PKIA – protein kinase (cAMP-dependent, catalytic) inhibitor alpha, Equus caballus [ENSECAP00000019743]

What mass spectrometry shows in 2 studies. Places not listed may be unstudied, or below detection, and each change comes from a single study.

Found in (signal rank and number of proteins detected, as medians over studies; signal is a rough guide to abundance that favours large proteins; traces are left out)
- left ventricle — rank 1300 of 3600 (2 studies, 1100 to 1600)
- right ventricle — rank 1900 of 4600 (1 study)
- right atrium — rank 2000 of 3900 (2 studies, 1600 to 2300)
- left atrium — rank 2000 of 3800 (2 studies, 1800 to 2100)